# pdhB (Pyruvate dehydrogenase E1 component subunit beta) in Rhizobium favelukesii

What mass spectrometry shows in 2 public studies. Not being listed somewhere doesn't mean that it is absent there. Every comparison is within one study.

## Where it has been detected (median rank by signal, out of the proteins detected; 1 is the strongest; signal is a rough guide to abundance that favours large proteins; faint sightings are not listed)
cultured cells	no. 91 of 3300 (1 study)

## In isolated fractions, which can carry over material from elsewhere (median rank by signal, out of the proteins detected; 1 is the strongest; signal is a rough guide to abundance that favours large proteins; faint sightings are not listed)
cultured cells, cytosol	no. 17 of 1800 (1 study)
cultured cells, membranes	no. 33 of 2800 (1 study)